== Serine/threonine-protein kinase CLA4 (CLA4) in Candida albicans ==

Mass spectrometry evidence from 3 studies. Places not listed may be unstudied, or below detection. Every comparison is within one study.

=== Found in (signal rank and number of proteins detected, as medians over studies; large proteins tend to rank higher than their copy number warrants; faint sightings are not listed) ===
- cultured cells — no. 2100 of 3800 (2 studies, 2000 to 2300)
- bone marrow-derived macrophages (Mus musculus with Candida albicans) — no. 6200 of 9300 (1 study)

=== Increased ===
- Candida albicans SC5314 cells | Lee medium vs YNB minimal medium | 2x (n=4)
- Candida albicans SC5314 cells | Spider medium vs YNB minimal medium | 2.3x (n=4)